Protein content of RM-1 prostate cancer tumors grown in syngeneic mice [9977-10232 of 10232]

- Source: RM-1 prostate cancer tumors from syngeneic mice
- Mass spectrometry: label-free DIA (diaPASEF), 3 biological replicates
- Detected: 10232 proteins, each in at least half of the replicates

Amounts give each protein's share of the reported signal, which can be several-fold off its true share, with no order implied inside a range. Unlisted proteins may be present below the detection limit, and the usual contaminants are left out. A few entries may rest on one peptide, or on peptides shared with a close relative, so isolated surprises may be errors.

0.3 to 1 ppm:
- Abhd14a (Protein ABHD14A)
- Abtb1 (Ankyrin repeat and BTB/POZ domain-containing protein 1)
- Ackr3 (Atypical chemokine receptor 3)
- Adamtsl1 (ADAMTS-like protein 1)
- Ak5 (Adenylate kinase isoenzyme 5)
- Aldh3b3 (Aldehyde dehydrogenase family 3 member B3)
- Anks3 (Ankyrin repeat and SAM domain-containing protein 3)
- Areg (Amphiregulin)
- Asb13 (Ankyrin repeat and SOCS box protein 13)
- Asnsd1 (Asparagine synthetase domain-containing protein 1)
- B4galt4 (Beta-1,4-galactosyltransferase 4)
- Bank1 (B-cell scaffold protein with ankyrin repeats)
- Casp8ap2 (CASP8-associated protein 2)
- Ccdc82 (Coiled-coil domain-containing protein 82)
- Ccne2 (G1/S-specific cyclin-E2)
- Cd59a (CD59A glycoprotein)
- Cecr2 (Chromatin remodeling regulator CECR2)
- Cep152 (Centrosomal protein of 152 kDa)
- Clec4e (C-type lectin domain family 4 member E)
- Cnksr3 (Connector enhancer of kinase suppressor of ras 3)
- Crym (Ketimine reductase mu-crystallin)
- Csrnp2 (Cysteine/serine-rich nuclear protein 2)
- Cst7 (Cystatin-F)
- Dennd2c (DENN domain-containing protein 2C)
- Dhrs7c (Dehydrogenase/reductase SDR family member 7C)
- Dll4 (Delta-like protein 4)
- Dyrk1b (Dual specificity tyrosine-phosphorylation-regulated kinase 1B)
- E2f5 (Transcription factor E2F5)
- Ednrb (Endothelin receptor type B)
- Epha4 (Ephrin type-A receptor 4)
- Fam171a2 (Protein FAM171A2)
- Fancm (Fanconi anemia group M protein homolog)
- Fhl5 (Four and a half LIM domains protein 5)
- Fmo2 (Dimethylaniline monooxygenase [N-oxide-forming] 2)
- Fuom (Fucose mutarotase)
- Fut4 (Alpha-(1,3)-fucosyltransferase 4)
- Galnt16 (Polypeptide N-acetylgalactosaminyltransferase 16)
- Gas6 (Growth arrest-specific protein 6)
- Glyctk (Glycerate kinase)
- Gpr161 (G-protein coupled receptor 161)
- Gpr35 (G-protein coupled receptor 35)
- Hcar2 (Hydroxycarboxylic acid receptor 2)
- Higd2a (HIG1 domain family member 2A)
- Hipk3 (Homeodomain-interacting protein kinase 3)
- Hivep1 (Zinc finger protein 40)
- Homez (Homeobox and leucine zipper protein Homez)
- Hoxc10 (Homeobox protein Hox-C10)
- Hspb7 (Heat shock protein beta-7)
- Ift88 (Intraflagellar transport protein 88 homolog)
- Il18bp (Interleukin-18-binding protein)
- Kcnu1 (Potassium channel subfamily U member 1)
- Kctd2 (BTB/POZ domain-containing protein KCTD2)
- Kctd6 (BTB/POZ domain-containing protein KCTD6)
- Kmt2c (Histone-lysine N-methyltransferase 2C)
- Kmt5c (Histone-lysine N-methyltransferase KMT5C)
- Lat (Linker for activation of T-cells family member 1)
- Lat2 (Linker for activation of T-cells family member 2)
- Lcorl (Ligand-dependent nuclear receptor corepressor-like protein)
- Lef1 (Lymphoid enhancer-binding factor 1)
- Lsr (Lipolysis-stimulated lipoprotein receptor)
- Megf10 (Multiple epidermal growth factor-like domains protein 10)
- Mgat4c (Alpha-1,3-mannosyl-glycoprotein 4-beta-N-acetylglucosaminyltransferase C)
- Mid2 (Probable E3 ubiquitin-protein ligase MID2)
- Mrpl34 (Large ribosomal subunit protein bL34m)
- Nlrc4 (NLR family CARD domain-containing protein 4)
- Nuak1 (NUAK family SNF1-like kinase 1)
- P04940 (Ig kappa chain V-VI region NQ2-17.4.1)
- Pcnx1 (Pecanex-like protein 1)
- Pdcd1 (Programmed cell death protein 1)
- Pid1 (PTB-containing, cubilin and LRP1-interacting protein)
- Plscr2 (Phospholipid scramblase 2)
- Pnma5 (Paraneoplastic antigen-like protein 5)
- Pou4f2 (POU domain, class 4, transcription factor 2)
- Prkcq (Protein kinase C theta type)
- Ptprt (Receptor-type tyrosine-protein phosphatase T)
- Pyurf (Protein preY, mitochondrial)
- Rad51ap1 (RAD51-associated protein 1)
- Ramp2 (Receptor activity-modifying protein 2)
- Reps2 (RalBP1-associated Eps domain-containing protein 2)
- Rnf217 (E3 ubiquitin-protein ligase RNF217)
- Ror2 (Tyrosine-protein kinase transmembrane receptor ROR2)
- Rpgr (X-linked retinitis pigmentosa GTPase regulator)
- Sele (E-selectin)
- Shf (SH2 domain-containing adapter protein F)
- Slc1a3 (Excitatory amino acid transporter 1)
- Slc26a6 (Solute carrier family 26 member 6)
- Slc27a6 (Long-chain fatty acid transport protein 6)
- Slc66a1 (Lysosomal amino acid transporter 1 homolog)
- Slc67a1 (Solute carrier family 22 member 18)
- Slc9b2 (Sodium/hydrogen exchanger 9B2)
- Slc9c1 (Solute carrier family 9 member C1)
- Smim11 (Small integral membrane protein 11)
- Stbd1 (Starch-binding domain-containing protein 1)
- Sulf2 (Extracellular sulfatase Sulf-2)
- Tatdn3 (Putative deoxyribonuclease TATDN3)
- Tbc1d8 (TBC1 domain family member 8)
- Tek (Angiopoietin-1 receptor)
- Tet2 (Methylcytosine dioxygenase TET2)
- Tmem71 (Transmembrane protein 71)
- Trmo (tRNA (adenine(37)-N6)-methyltransferase)
- Txndc16 (Thioredoxin domain-containing protein 16)
- Tyro3 (Tyrosine-protein kinase receptor TYRO3)
- Tyrobp (TYRO protein tyrosine kinase-binding protein)
- Ubxn2a (UBX domain-containing protein 2A)
- Unc5a (Netrin receptor UNC5A)
- Usp37 (Ubiquitin carboxyl-terminal hydrolase 37)
- Vangl2 (Vang-like protein 2)
- Vash1 (Tubulinyl-Tyr carboxypeptidase 1)
- Vopp1 (WW domain binding protein VOPP1)
- Zbtb17 (Zinc finger and BTB domain-containing protein 17)
- Zbtb41 (Zinc finger and BTB domain-containing protein 41)
- Zbtb48 (Zinc finger and BTB domain-containing protein 48)
- Zbtb5 (Zinc finger and BTB domain-containing protein 5)
- Zc3h6 (Zinc finger CCCH domain-containing protein 6)
- Zfp60 (Zinc finger protein 60)
- Zgrf1 (5'-3' DNA helicase ZGRF1)
- Zmat1 (Zinc finger matrin-type protein 1)
- Znf112 (Zinc finger protein 112)

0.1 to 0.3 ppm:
- Abca12 (Glucosylceramide transporter ABCA12)
- Abca13 (ATP-binding cassette sub-family A member 13)
- Ankrd33b (Ankyrin repeat domain-containing protein 33B)
- Apobec2 (C->U-editing enzyme APOBEC-2)
- Arap2 (Arf-GAP with Rho-GAP domain, ANK repeat and PH domain-containing protein 2)
- Arhgef39 (Rho guanine nucleotide exchange factor 39)
- Armcx2 (Armadillo repeat-containing X-linked protein 2)
- Atf4 (Cyclic AMP-dependent transcription factor ATF-4)
- Atp5mc1 (ATP synthase F(0) complex subunit C1, mitochondrial)
- Bmp10 (Bone morphogenetic protein 10)
- Bmper (BMP-binding endothelial regulator protein)
- Boc (Brother of CDO)
- Cacnb3 (Voltage-dependent L-type calcium channel subunit beta-3)
- Cadm3 (Cell adhesion molecule 3)
- Caprin2 (Caprin-2)
- Cc2d2a (Coiled-coil and C2 domain-containing protein 2A)
- Ccdc136 (Coiled-coil domain-containing protein 136)
- Ccdc39 (Coiled-coil domain-containing protein 39)
- Ccr10 (C-C chemokine receptor type 10)
- Cep72 (Centrosomal protein of 72 kDa)
- Cep78 (Centrosomal protein of 78 kDa)
- Chst15 (Carbohydrate sulfotransferase 15)
- Clcn2 (Chloride channel protein 2)
- Ctnna3 (Catenin alpha-3)
- Ctsf (Cathepsin F)
- Disp2 (Protein dispatched homolog 2)
- Drd4 (D(4) dopamine receptor)
- Dusp10 (Dual specificity protein phosphatase 10)
- E2f1 (Transcription factor E2F1)
- E2f7 (Transcription factor E2F7)
- Esr1 (Estrogen receptor)
- Etaa1 (Ewing's tumor-associated antigen 1 homolog)
- Fam174a (Membrane protein FAM174A)
- Fat4 (Protocadherin Fat 4)
- Fbln7 (Fibulin-7)
- Figla (Factor in the germline alpha)
- Folr1 (Folate receptor alpha)
- Foxa2 (Hepatocyte nuclear factor 3-beta)
- Fst (Follistatin)
- Gpatch2 (G patch domain-containing protein 2)
- H2bc14/H2bc18 (Histone H2B type 1-M)
- Has2 (Hyaluronan synthase 2)
- Hyal1 (Hyaluronidase-1)
- Kcnt1 (Potassium channel subfamily T member 1)
- Kiaa0232 (Uncharacterized protein KIAA0232)
- Kif5c (Kinesin heavy chain isoform 5C)
- Lcor (Ligand-dependent corepressor)
- Lmod1 (Leiomodin-1)
- Mapk6 (Mitogen-activated protein kinase 6)
- Mcm9 (DNA helicase MCM9)
- Mfap4 (Microfibril-associated glycoprotein 4)
- Mfhas1 (Malignant fibrous histiocytoma-amplified sequence 1 homolog)
- Mief2 (Mitochondrial dynamics protein MID49)
- Mknk2 (MAP kinase-interacting serine/threonine-protein kinase 2)
- Mlph (Melanophilin)
- Mt3 (Metallothionein-3)
- Mtcp1 (Protein p13 MTCP-1)
- Mup17 (Major urinary protein 17)
- Myo15a (Unconventional myosin-XV)
- Mypn (Myopalladin)
- Naa60 (N-alpha-acetyltransferase 60)
- Nell2 (Protein kinase C-binding protein NELL2)
- Ngfr (Tumor necrosis factor receptor superfamily member 16)
- Nrip1 (Nuclear receptor-interacting protein 1)
- Nsun3 (tRNA (cytosine(34)-C(5))-methyltransferase, mitochondrial)
- Nupr1 (Nuclear protein 1)
- Nwd1 (NACHT domain- and WD repeat-containing protein 1)
- Obscn (Obscurin)
- Oip5 (Protein Mis18-beta)
- Olfm1 (Noelin)
- Osbpl10 (Oxysterol-binding protein-related protein 10)
- P01665 (Ig kappa chain V-III region PC 7043)
- P01851 (T-cell receptor beta-2 chain C region)
- Palb2 (Partner and localizer of BRCA2)
- Pappa (Pappalysin-1)
- Pard3b (Partitioning defective 3 homolog B)
- Pdik1l (Serine/threonine-protein kinase PDIK1L)
- Ppp1r3f (Protein phosphatase 1 regulatory subunit 3F)
- Prex2 (Phosphatidylinositol 3,4,5-trisphosphate-dependent Rac exchanger 2 protein)
- Rab11fip3 (Rab11 family-interacting protein 3)
- Rab36 (Ras-related protein Rab-36)
- Rassf7 (Ras association domain-containing protein 7)
- Rbak (RB-associated KRAB zinc finger protein)
- Ribc2 (RIB43A-like with coiled-coils protein 2)
- Rilp (Rab-interacting lysosomal protein)
- Rsc1a1 (Regulatory solute carrier protein family 1 member 1)
- Shroom1 (Protein Shroom1)
- Slc16a6 (Monocarboxylate transporter 7)
- Slc24a4 (Sodium/potassium/calcium exchanger 4)
- Slc35g1 (Solute carrier family 35 member G1)
- Slc41a2 (Solute carrier family 41 member 2)
- Slc49a3 (Solute carrier family 49 member A3)
- Slc4a4 (Electrogenic sodium bicarbonate cotransporter 1)
- Spag1 (Sperm-associated antigen 1)
- Sprtn (DNA-dependent metalloprotease SPRTN)
- Srpx2 (Sushi repeat-containing protein SRPX2)
- Stk32c (Serine/threonine-protein kinase 32C)
- Syt1 (Synaptotagmin-1)
- Tctn3 (Tectonic-3)
- Tdrd12 (Putative ATP-dependent RNA helicase TDRD12)
- Tgfa (Protransforming growth factor alpha)
- Tmco4 (Transmembrane and coiled-coil domain-containing protein 4)
- Tmem267 (Transmembrane protein 267)
- Tnfrsf21 (Tumor necrosis factor receptor superfamily member 21)
- Trim66 (Tripartite motif-containing protein 66)
- Ucp2 (Dicarboxylate carrier UCP2)
- Unc80 (Protein unc-80 homolog)
- Usp26 (Ubiquitin carboxyl-terminal hydrolase 26)
- Vmn1r50 (Vomeronasal type-1 receptor 50)
- Wnt5a/Wnt5b (Protein Wnt-5a)
- Wwc1 (Protein KIBRA)
- Zdhhc9 (Palmitoyltransferase ZDHHC9)
- Zfp1 (Zinc finger protein 1)
- Zfp14 (Zinc finger protein 14)
- Zfp54 (Zinc finger protein 54)
- Znf436 (Zinc finger protein 436)
- Znf76 (Zinc finger protein 76)
- Zscan12 (Zinc finger and SCAN domain-containing protein 12)
- Zscan20 (Zinc finger and SCAN domain-containing protein 20)

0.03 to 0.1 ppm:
- Brsk2 (Serine/threonine-protein kinase BRSK2)
- Ca12 (Carbonic anhydrase 12)
- Cmc4 (Cx9C motif-containing protein 4)
- Gpc3 (Glypican-3)
- Q8R3C1 (Uncharacterized protein C2orf42 homolog)
- Q9CRW3 (UPF0538 protein C2orf76 homolog)
- Slc1a2 (Excitatory amino acid transporter 2)
- Slc39a4 (Zinc transporter ZIP4)
- Syce2 (Synaptonemal complex central element protein 2)
- Tekt2 (Tektin-2)
- Tspan1 (Tetraspanin-1)
- Usp49 (Ubiquitin carboxyl-terminal hydrolase 49)
- Vmn2r26 (Vomeronasal type-2 receptor 26)
- Xk (Endoplasmic reticulum membrane adapter protein XK)
- Znf271 (Zinc finger protein 271)
- Znf551 (Zinc finger protein 551)

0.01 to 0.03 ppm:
- Ment (Protein MENT)
- Nr3c2 (Mineralocorticoid receptor)
- Smco2 (Single-pass membrane and coiled-coil domain-containing protein 2)